## LPE 20:2

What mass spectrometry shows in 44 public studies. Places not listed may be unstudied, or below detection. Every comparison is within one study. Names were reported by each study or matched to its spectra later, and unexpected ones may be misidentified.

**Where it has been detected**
• liver (Mus musculus) — 7 studies
• cerebral cortex (Mus musculus) — 4 studies
• sciatic nerve (Mus musculus) — 3 studies
• blood serum (Homo sapiens) — 2 studies
• left ventricle (Homo sapiens) — 2 studies
• kidney (Mus musculus) — 2 studies
• basal ganglia (Mus musculus) — 2 studies
• cerebellum (Mus musculus) — 2 studies
• hippocampus (Mus musculus) — 2 studies
• medulla (Mus musculus) — 2 studies
• midbrain (Mus musculus) — 2 studies
• olfactory bulb (Mus musculus) — 2 studies
• pons (Mus musculus) — 2 studies
• thalamus (Mus musculus) — 2 studies
• spinal cord (Mus musculus) — 2 studies
• cultured cells (Trypanosoma brucei brucei) — 2 studies
• 1771 cells (Canis lupus familiaris) — 1 study
• Abram cells (Canis lupus familiaris) — 1 study
• Angus cells (Canis lupus familiaris) — 1 study
• Bliley cells (Canis lupus familiaris) — 1 study
• C2 cells (Canis lupus familiaris) — 1 study
• CML10C2 cells (Canis lupus familiaris) — 1 study
• CML6M cells (Canis lupus familiaris) — 1 study
• CMT12 cells (Canis lupus familiaris) — 1 study
• CMT27 cells (Canis lupus familiaris) — 1 study
• CTAC cells (Canis lupus familiaris) — 1 study
• Cindy-HSA cells (Canis lupus familiaris) — 1 study
• D17 cells (Canis lupus familiaris) — 1 study
• DH82 cells (Canis lupus familiaris) — 1 study
• Gracie cells (Canis lupus familiaris) — 1 study
• HMPOS cells (Canis lupus familiaris) — 1 study
• Jones cells (Canis lupus familiaris) — 1 study
• Moresco cells (Canis lupus familiaris) — 1 study
• OS24 cells (Canis lupus familiaris) — 1 study
• OSA8 cells (Canis lupus familiaris) — 1 study
• PARKS cells (Canis lupus familiaris) — 1 study
• SB cells (Canis lupus familiaris) — 1 study
• STSA-1 cells (Canis lupus familiaris) — 1 study
• Tyler1 cells (Canis lupus familiaris) — 1 study
• Tyler2 cells (Canis lupus familiaris) — 1 study
• Yamane cells (Canis lupus familiaris) — 1 study
• head (Drosophila melanogaster) — 1 study
• whole body (Haemonchus contortus) — 1 study
• Huh-7 Lok cells (Homo sapiens) — 1 study
• subcutaneous adipose tissue (Homo sapiens) — 1 study
• visceral adipose tissue (Homo sapiens) — 1 study
• prostate (Homo sapiens) — 1 study
• HEK293T cells (Homo sapiens) — 1 study
• feces (Homo sapiens) — 1 study
• MCF-7 cells (Homo sapiens) — 1 study
• A549 cells (Homo sapiens) — 1 study
• frontal cortex (Homo sapiens) — 1 study
• liver (Macaca fascicularis) — 1 study
• blood serum (Macaca fascicularis) — 1 study
• hepatic portal vein serum (Macaca fascicularis) — 1 study
• adrenal gland (Mus musculus) — 1 study
• small intestine (Mus musculus) — 1 study
• testis (Mus musculus) — 1 study
• blood plasma (Mus musculus) — 1 study
• retina (Mus musculus) — 1 study
• dorsal root ganglion (Mus musculus) — 1 study
• blood serum (Mus musculus) — 1 study
• bone marrow-derived macrophages (Mus musculus) — 1 study
• hypothalamus (Mus musculus) — 1 study
• large intestine contents (Mus musculus) — 1 study
• large intestine contents (Mus musculus with Eggerthella lenta) — 1 study
• small intestine contents (Mus musculus) — 1 study
• small intestine contents (Mus musculus with Eggerthella lenta) — 1 study
• heart (Mus musculus) — 1 study
• liver tumor (Mus musculus) — 1 study
• brain (Mus musculus) — 1 study
• white adipose tissue (Myotis lucifugus) — 1 study
• distal colon (Rattus norvegicus) — 1 study
• colon (Rattus norvegicus) — 1 study
• intestinal neoplasm (Rattus norvegicus) — 1 study
• blood plasma (Rattus norvegicus) — 1 study
• optic chiasm (Xenopus laevis) — 1 study
• optic tectum (Xenopus laevis) — 1 study

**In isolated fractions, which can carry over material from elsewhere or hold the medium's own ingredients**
• frontal cortex, extracellular vesicles (Homo sapiens) — 1 study

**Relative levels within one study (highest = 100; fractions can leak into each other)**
• Mus musculus: medulla 100, pons 70, cerebellum 48, thalamus 34, down to olfactory bulb 7

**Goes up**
• bone marrow-derived macrophages from male C57BL/6J mice | TLR2 ligand (48 h) vs untreated | 1.8× (n=4)
• bone marrow-derived macrophages from male C57BL/6J mice | TLR9 ligand (48 h) vs untreated | 1.8× (n=4)
• bone marrow-derived macrophages from male C57BL/6J mice | TLR7 ligand (48 h) vs no ligand, both preloaded with acetylated LDL | 1.7× (n=4)
• bone marrow-derived macrophages from male C57BL/6J mice | TLR9 ligand (48 h) vs no ligand, both preloaded with acetylated LDL | 1.6× (n=4)
• cultured bloodstream-form Trypanosoma brucei brucei strain 427 cells | MMV688279 (0.5 µM, 5 h) vs DMSO | 2.4× (n=4)
• cultured bloodstream-form Trypanosoma brucei brucei strain 427 cells | MMV688776 (0.5 µM, 5 h) vs DMSO | 11× (n=3)
• cultured bloodstream-form Trypanosoma brucei brucei strain 427 cells | MMV688796 (0.5 µM, 5 h) vs DMSO | 15× (n=3)
• cultured bloodstream-form Trypanosoma brucei brucei strain 427 cells | MMV688797 (0.5 µM, 5 h) vs DMSO | 6.7× (n=4)
• cultured bloodstream-form Trypanosoma brucei brucei strain 427 cells | MMV688958 (0.5 µM, 5 h) vs DMSO | 11× (n=4)
• cultured bloodstream-form Trypanosoma brucei brucei strain 427 cells | MIPS15 (1 µM, 5 h) vs DMSO | 1.7× (n=4)
• distal colon of rats | tumor vs no tumor, without fish oil | 12× (n=3)
• liver of male C57BL/6J mice | aged (112 weeks) vs young (8 weeks) | 1.6× (n=5)
• postmortem superior parietal white matter of human brain | FTD with GRN mutation vs controls | 2.8× (n=6)

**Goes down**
• sciatic nerve of mice | db/db diabetic vs db/m control | 1.7× (n=10)
• spinal cord of Plp1-iCKO-Myrf mice | Cre-positive (Myrf loss) vs Cre-negative, 18 weeks after tamoxifen | 2.8× (n=8)
• subcutaneous white adipose tissue pools from humans | obese vs lean, subcutaneous depot | 3.9× (n=3)